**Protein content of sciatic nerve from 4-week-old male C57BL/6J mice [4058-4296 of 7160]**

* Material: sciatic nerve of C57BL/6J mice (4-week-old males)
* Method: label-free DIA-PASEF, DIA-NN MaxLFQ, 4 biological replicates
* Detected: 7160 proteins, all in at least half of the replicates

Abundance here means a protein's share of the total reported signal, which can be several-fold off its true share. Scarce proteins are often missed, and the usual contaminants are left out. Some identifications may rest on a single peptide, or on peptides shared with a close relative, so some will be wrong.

4058. THO complex subunit 2 (Thoc2) — 16 ppm
4059. Splicing factor 45 (Rbm17) — 16 ppm
4060. mRNA cap guanine-N(7) methyltransferase (Rnmt) — 16 ppm
4061. Histone deacetylase 2 (Hdac2) — 16 ppm
4062. SH2B adapter protein 1 (Sh2b1) — 16 ppm
4063. Rbm10 — 16 ppm
4064. ADP-ribosylation factor-like protein 2-binding protein (Arl2bp) — 16 ppm
4065. Succinate dehydrogenase [ubiquinone] cytochrome b small subunit, mitochondrial (Sdhd) — 16 ppm
4066. Protein LSM14 homolog A (Lsm14a) — 16 ppm
4067. Ras-related protein Rab-39B (Rab39b) — 16 ppm
4068. Target of rapamycin complex subunit LST8 (Mlst8) — 16 ppm
4069. Lysyl oxidase homolog 2 (Loxl2) — 16 ppm
4070. CCR4-NOT transcription complex subunit 3 (Cnot3) — 16 ppm
4071. Josephin-2 (Josd2) — 16 ppm
4072. Zinc finger CCCH domain-containing protein 18 (Zc3h18) — 16 ppm
4073. Ketimine reductase mu-crystallin (Crym) — 16 ppm
4074. Cholinesterase (Bche) — 16 ppm
4075. Endothelin-converting enzyme 1 (Ece1) — 16 ppm
4076. Nuclear cap-binding protein subunit 3 (Ncbp3) — 16 ppm
4077. Syntaxin-5 (Stx5) — 16 ppm
4078. F-actin-uncapping protein LRRC16A (Carmil1) — 16 ppm
4079. RNA polymerase II subunit A C-terminal domain phosphatase SSU72 (Ssu72) — 16 ppm
4080. Regulator of nonsense transcripts 2 (Upf2) — 16 ppm
4081. Phosphatidylinositol 3,4,5-trisphosphate-dependent Rac exchanger 2 protein (Prex2) — 16 ppm
4082. Haloacid dehalogenase-like hydrolase domain-containing protein 3 (Hdhd3) — 16 ppm
4083. Myomesin-1 (Myom1) — 15 ppm
4084. Lymphatic vessel endothelial hyaluronic acid receptor 1 (Lyve1) — 15 ppm
4085. Ubiquitin carboxyl-terminal hydrolase 10 (Usp10) — 15 ppm
4086. Ferredoxin-2, mitochondrial (Fdx2) — 15 ppm
4087. Dehydrogenase/reductase SDR family member 11 (Dhrs11) — 15 ppm
4088. Serine/threonine-protein phosphatase 6 regulatory subunit 3 (Ppp6r3) — 15 ppm
4089. Vam6/Vps39-like protein (Vps39) — 15 ppm
4090. TP53-binding protein 1 (Tp53bp1) — 15 ppm
4091. OTU domain-containing protein 4 (Otud4) — 15 ppm
4092. Syndecan-4 (Sdc4) — 15 ppm
4093. Arylamine N-acetyltransferase 2 (Nat2) — 15 ppm
4094. Calcium/calmodulin-dependent protein kinase kinase 1 (Camkk1) — 15 ppm
4095. Malonate--CoA ligase ACSF3, mitochondrial (Acsf3) — 15 ppm
4096. RAB11-binding protein RELCH (Relch) — 15 ppm
4097. Dopamine beta-hydroxylase (Dbh) — 15 ppm
4098. Tetratricopeptide repeat protein 23-like (Ttc23l) — 15 ppm
4099. Methylmalonyl-CoA epimerase, mitochondrial (Mcee) — 15 ppm
4100. Large ribosomal subunit protein bL28m (Mrpl28) — 15 ppm
4101. Proteasome assembly chaperone 1 (Psmg1) — 15 ppm
4102. Tyrosine-protein kinase HCK (Hck) — 15 ppm
4103. Carnosine N-methyltransferase (Carnmt1) — 15 ppm
4104. Hemoglobin subunit beta-H0 (Hbb-bh0/Hbb-bh1) — 15 ppm
4105. UAP56-interacting factor (Fyttd1) — 15 ppm
4106. Tetratricopeptide repeat protein 39C (Ttc39c) — 15 ppm
4107. 1-phosphatidylinositol 4,5-bisphosphate phosphodiesterase gamma-1 (Plcg1) — 15 ppm
4108. TBC1 domain family member 10A (Tbc1d10a) — 15 ppm
4109. Mothers against decapentaplegic homolog 1 (Smad1/Smad5) — 15 ppm
4110. ADP-ribosylation factor-like protein 6-interacting protein 1 (Arl6ip1) — 15 ppm
4111. Engulfment and cell motility protein 2 (Elmo2) — 15 ppm
4112. Semaphorin-7A (Sema7a) — 15 ppm
4113. SH3 and PX domain-containing protein 2B (Sh3pxd2b) — 15 ppm
4114. LIM domain kinase 1 (Limk1) — 15 ppm
4115. Leucine-rich repeat-containing protein 40 (Lrrc40) — 15 ppm
4116. SWI/SNF-related matrix-associated actin-dependent regulator of chromatin subfamily A member 4 (Smarca4) — 15 ppm
4117. Collectin-12 (Colec12) — 15 ppm
4118. Protein HTATIP2 (Htatip2) — 15 ppm
4119. Mitogen-activated protein kinase 12 (Mapk12) — 15 ppm
4120. Thiopurine S-methyltransferase (Tpmt) — 15 ppm
4121. Flap endonuclease 1 (Fen1) — 15 ppm
4122. SUZ RNA-binding domain-containing (Szrd1) — 15 ppm
4123. CD109 antigen (Cd109) — 15 ppm
4124. Disks large homolog 2 (Dlg2) — 15 ppm
4125. Sister chromatid cohesion protein PDS5 homolog A (Pds5a) — 15 ppm
4126. Ubiquitin-conjugating enzyme E2 G1 (Ube2g1) — 15 ppm
4127. CD99 antigen (Cd99) — 15 ppm
4128. UBX domain-containing protein 7 (Ubxn7) — 15 ppm
4129. Large ribosomal subunit protein uL22m (Mrpl22) — 15 ppm
4130. Vacuolar protein sorting-associated protein 33B (Vps33b) — 15 ppm
4131. Oxysterol-binding protein-related protein 2 (Osbpl2) — 15 ppm
4132. COMM domain-containing protein 4 (Commd4) — 15 ppm
4133. Nectin-1 (Nectin1) — 15 ppm
4134. Pleckstrin homology domain-containing family A member 1 (Plekha1) — 15 ppm
4135. Protein jagunal homolog 1 (Jagn1) — 15 ppm
4136. Calmodulin-regulated spectrin-associated protein 2 (Camsap2) — 15 ppm
4137. Cullin-associated NEDD8-dissociated protein 2 (Cand2) — 15 ppm
4138. Solute carrier family 22 member 3 (Slc22a3) — 15 ppm
4139. Transmembrane protein 222 (Tmem222) — 15 ppm
4140. Sedoheptulokinase (Shpk) — 15 ppm
4141. WD repeat-containing protein 26 (Wdr26) — 15 ppm
4142. 1-phosphatidylinositol 3-phosphate 5-kinase (Pikfyve) — 15 ppm
4143. Filamin-A-interacting protein 1 (Filip1) — 15 ppm
4144. Syndetin (Vps50) — 15 ppm
4145. B-cell CLL/lymphoma 7 protein family member C (Bcl7c) — 15 ppm
4146. GATOR2 complex protein MIOS (Mios) — 15 ppm
4147. RNA helicase aquarius (Aqr) — 15 ppm
4148. Tetratricopeptide repeat protein 7B (Ttc7b) — 15 ppm
4149. Mannose-binding protein C (Mbl2) — 15 ppm
4150. Peroxisomal bifunctional enzyme (Ehhadh) — 15 ppm
4151. Fragile X messenger ribonucleoprotein 1 (Fmr1) — 15 ppm
4152. EF-hand and coiled-coil domain-containing protein 1 (Efcc1) — 15 ppm
4153. Atlastin-2 (Atl2) — 15 ppm
4154. TBC1 domain family member 24 (Tbc1d24) — 15 ppm
4155. Selenoprotein F (Selenof) — 15 ppm
4156. Golgi integral membrane protein 4 (Golim4) — 15 ppm
4157. Ubiquitin carboxyl-terminal hydrolase CYLD (Cyld) — 15 ppm
4158. Signal-induced proliferation-associated protein 1 (Sipa1) — 15 ppm
4159. Trafficking protein particle complex subunit 9 (Trappc9) — 15 ppm
4160. Peptidyl-prolyl cis-trans isomerase G (Ppig) — 15 ppm
4161. Alpha-galactosidase A (Gla) — 15 ppm
4162. Sideroflexin-5 (Sfxn5) — 15 ppm
4163. Phosphoinositide-interacting protein (Pirt) — 15 ppm
4164. Pseudouridylate synthase 7 homolog (Pus7) — 15 ppm
4165. Mas-related G-protein coupled receptor member D (Mrgprd) — 15 ppm
4166. Neurogenic locus notch homolog protein 2 (Notch2) — 15 ppm
4167. Calcineurin B homologous protein 3 (Tesc) — 15 ppm
4168. Calca — 15 ppm
4169. Monoacylglycerol lipase ABHD6 (Abhd6) — 15 ppm
4170. Selenoprotein P (Selenop) — 15 ppm
4171. Serine/threonine-protein kinase N1 (Pkn1) — 15 ppm
4172. L-fucose kinase (Fcsk) — 15 ppm
4173. Synaptopodin-2 (Synpo2) — 15 ppm
4174. N-acetylmuramoyl-L-alanine amidase (Pglyrp2) — 15 ppm
4175. Calcium uptake protein 1, mitochondrial (Micu1) — 15 ppm
4176. Membrane-associated phosphatidylinositol transfer protein 1 (Pitpnm1) — 15 ppm
4177. Transcriptional enhancer factor TEF-1 (Tead1) — 15 ppm
4178. Serine/threonine-protein kinase RIO3 (Riok3) — 15 ppm
4179. Non-lysosomal glucosylceramidase (Gba2) — 15 ppm
4180. Scavenger receptor class A member 5 (Scara5) — 15 ppm
4181. RNA-binding motif, single-stranded-interacting protein 1 (Rbms1) — 15 ppm
4182. La-related protein 4 (Larp4) — 15 ppm
4183. Uncharacterized protein KIAA0513 (Kiaa0513) — 15 ppm
4184. Histone chaperone ASF1A (Asf1a) — 15 ppm
4185. SCY1-like protein 2 (Scyl2) — 15 ppm
4186. Laminin subunit beta-3 (Lamb3) — 15 ppm
4187. Receptor tyrosine-protein kinase erbB-3 (Erbb3) — 15 ppm
4188. Phosphatidylinositol-3-phosphate phosphatase MTMR1 (Mtmr1) — 15 ppm
4189. Centromere/kinetochore protein zw10 homolog (Zw10) — 15 ppm
4190. Adenosine 3'-phospho 5'-phosphosulfate transporter 1 (Slc35b2) — 15 ppm
4191. DnaJ homolog subfamily C member 9 (Dnajc9) — 15 ppm
4192. VPS35 endosomal protein-sorting factor-like (Vps35l) — 15 ppm
4193. Trimethyllysine dioxygenase, mitochondrial (Tmlhe) — 15 ppm
4194. F-box/LRR-repeat protein 20 (Fbxl20) — 15 ppm
4195. Brefeldin A-inhibited guanine nucleotide-exchange protein 2 (Arfgef2) — 15 ppm
4196. Ubiquitin carboxyl-terminal hydrolase 25 (Usp25) — 15 ppm
4197. Phosducin-like protein (Pdcl) — 15 ppm
4198. Obscurin (Obscn) — 15 ppm
4199. Transmembrane protein 160 (Tmem160) — 15 ppm
4200. RanBP-type and C3HC4-type zinc finger-containing protein 1 (Rbck1) — 15 ppm
4201. Protein inscuteable homolog (Insc) — 15 ppm
4202. Microphthalmia-associated transcription factor (Mitf/Tfe3/Tfeb) — 15 ppm
4203. U1 small nuclear ribonucleoprotein C (Snrpc) — 15 ppm
4204. Mitochondrial 10-formyltetrahydrofolate dehydrogenase (Aldh1l2) — 15 ppm
4205. Transmembrane gamma-carboxyglutamic acid protein 3 (Prrg3) — 15 ppm
4206. Plasmalemma vesicle-associated protein (Plvap) — 15 ppm
4207. Histone deacetylase complex subunit SAP30L (Sap30l) — 15 ppm
4208. Protein-L-isoaspartate O-methyltransferase domain-containing protein 1 (Pcmtd1) — 14 ppm
4209. Selenoprotein N (Selenon) — 14 ppm
4210. Kinesin-like protein KIF19 (Kif19) — 14 ppm
4211. Ras-related protein Rab-3B (Rab3b) — 14 ppm
4212. High mobility group nucleosome-binding domain-containing protein 5 (Hmgn5) — 14 ppm
4213. Ankyrin repeat domain-containing protein 13A (Ankrd13a) — 14 ppm
4214. Elongator complex protein 4 (Elp4) — 14 ppm
4215. Cullin-4B (Cul4b) — 14 ppm
4216. Collagen alpha-1(VII) chain (Col7a1) — 14 ppm
4217. Transcriptional repressor p66-beta (Gatad2b) — 14 ppm
4218. Protein transport protein Sec16A (Sec16a) — 14 ppm
4219. Coiled-coil domain-containing protein 91 (Ccdc91) — 14 ppm
4220. Dynein axonemal assembly factor 5 (Dnaaf5) — 14 ppm
4221. Large ribosomal subunit protein mL38 (Mrpl38) — 14 ppm
4222. Polypeptide N-acetylgalactosaminyltransferase 1 (Galnt1) — 14 ppm
4223. G-protein coupled receptor 37-like 1 (Gpr37l1) — 14 ppm
4224. E3 ubiquitin-protein ligase HECW2 (Hecw2) — 14 ppm
4225. BLOC-1-related complex subunit 5 (Borcs5) — 14 ppm
4226. DNA topoisomerase 3-beta-1 (Top3b) — 14 ppm
4227. Mitogen-activated protein kinase 11 (Mapk11) — 14 ppm
4228. TBC1 domain family member 8B (Tbc1d8b) — 14 ppm
4229. Ubiquitin domain-containing protein 1 (Ubtd1/Ubtd2) — 14 ppm
4230. Nucleoporin SEH1 (Seh1l) — 14 ppm
4231. Four and a half LIM domains protein 2 (Fhl2) — 14 ppm
4232. Lysosomal Pro-X carboxypeptidase (Prcp) — 14 ppm
4233. Suppressor of IKBKE 1 (Sike1) — 14 ppm
4234. Calsequestrin-2 (Casq2) — 14 ppm
4235. Endoplasmic reticulum protein SC65 (P3h4) — 14 ppm
4236. Kinesin light chain 4 (Klc4) — 14 ppm
4237. Sickle tail protein (Skt) — 14 ppm
4238. Protein-glucosylgalactosylhydroxylysine glucosidase (Pgghg) — 14 ppm
4239. Calmin (Clmn) — 14 ppm
4240. U4/U6.U5 tri-snRNP-associated protein 1 (Sart1) — 14 ppm
4241. Mitochondrial import inner membrane translocase subunit TIM14 (Dnajc19) — 14 ppm
4242. Mechanosensitive cation channel TMEM63A (Tmem63a) — 14 ppm
4243. Small ribosomal subunit protein bS1m (Mrps28) — 14 ppm
4244. BSD domain-containing protein 1 (Bsdc1) — 14 ppm
4245. Tripartite motif-containing protein 16 (Trim16) — 14 ppm
4246. Transmembrane emp24 domain-containing protein 1 (Tmed1) — 14 ppm
4247. EGF domain-specific O-linked N-acetylglucosamine transferase (Eogt) — 14 ppm
4248. Transcription factor COE1 (Ebf1) — 14 ppm
4249. La-related protein 7 (Larp7) — 14 ppm
4250. Lysine-specific demethylase PHF2 (Phf2) — 14 ppm
4251. Dual specificity protein phosphatase 14 (Dusp14) — 14 ppm
4252. LIM domain-containing protein 1 (Limd1) — 14 ppm
4253. DCN1-like protein 1 (Dcun1d1) — 14 ppm
4254. Beta-parvin (Parvb) — 14 ppm
4255. SLIT-ROBO Rho GTPase-activating protein 3 (Srgap3) — 14 ppm
4256. Conserved oligomeric Golgi complex subunit 8 (Cog8) — 14 ppm
4257. WD repeat-containing protein 91 (Wdr91) — 14 ppm
4258. Ceramide synthase (Tlcd3b) — 14 ppm
4259. Axin interactor, dorsalization-associated protein (Aida) — 14 ppm
4260. PCI domain-containing protein 2 (Pcid2) — 14 ppm
4261. Transcription factor BTF3 (Btf3) — 14 ppm
4262. Heparan-alpha-glucosaminide N-acetyltransferase (Hgsnat) — 14 ppm
4263. E3 ubiquitin-protein ligase UBR2 (Ubr2) — 14 ppm
4264. Resistin (Retn) — 14 ppm
4265. Cytoplasmic polyadenylation element-binding protein 2 (Cpeb2) — 14 ppm
4266. DnaJ homolog subfamily C member 10 (Dnajc10) — 14 ppm
4267. Dickkopf-related protein 3 (Dkk3) — 14 ppm
4268. Dolichyl-diphosphooligosaccharide--protein glycosyltransferase subunit TUSC3 (Tusc3) — 14 ppm
4269. Protein pelota homolog (Pelo) — 14 ppm
4270. Ketohexokinase (Khk) — 14 ppm
4271. ADP-ribosylation factor-like protein 5A (Arl5a) — 14 ppm
4272. Epididymis-specific alpha-mannosidase (Man2b2) — 14 ppm
4273. WD repeat-containing protein 47 (Wdr47) — 14 ppm
4274. SH3 domain-containing protein 19 (Sh3d19) — 14 ppm
4275. Sphingomyelin phosphodiesterase 3 (Smpd3) — 14 ppm
4276. Band 4.1-like protein 4B (Epb41l4b) — 14 ppm
4277. Ubiquitin carboxyl-terminal hydrolase 39 (Usp39) — 14 ppm
4278. Double-stranded RNA-binding protein Staufen homolog 1 (Stau1) — 14 ppm
4279. PEDS1 — 14 ppm
4280. Ubiquitin-conjugating enzyme E2 Q1 (Ube2q1) — 14 ppm
4281. Mitochondrial import inner membrane translocase subunit Tim17-B (Timm17b) — 14 ppm
4282. Mitochondrial chaperone BCS1 (Bcs1l) — 14 ppm
4283. CKLF-like MARVEL transmembrane domain-containing protein 4 (Cmtm4) — 14 ppm
4284. Nuclear factor of activated T-cells, cytoplasmic 1 (Nfatc1) — 14 ppm
4285. Small ribosomal subunit protein mS26 (Mrps26) — 14 ppm
4286. Iron-sulfur cluster assembly 1 homolog, mitochondrial (Isca1) — 14 ppm
4287. Nuclear cap-binding protein subunit 1 (Ncbp1) — 14 ppm
4288. Leucine-rich repeat flightless-interacting protein 1 (Lrrfip1/Lrrfip2) — 14 ppm
4289. Serine/threonine-protein kinase TBK1 (Tbk1) — 14 ppm
4290. Phosphorylase b kinase regulatory subunit beta (Phkb) — 14 ppm
4291. Transcription factor COE4 (Ebf4) — 14 ppm
4292. Regulatory-associated protein of mTOR (Rptor) — 14 ppm
4293. Gasdermin-D (Gsdmd) — 14 ppm
4294. NEDD4-like E3 ubiquitin-protein ligase WWP2 (Wwp2) — 14 ppm
4295. Protein KIBRA (Wwc1) — 14 ppm
4296. Palmitoyltransferase ZDHHC8 (Zdhhc8) — 14 ppm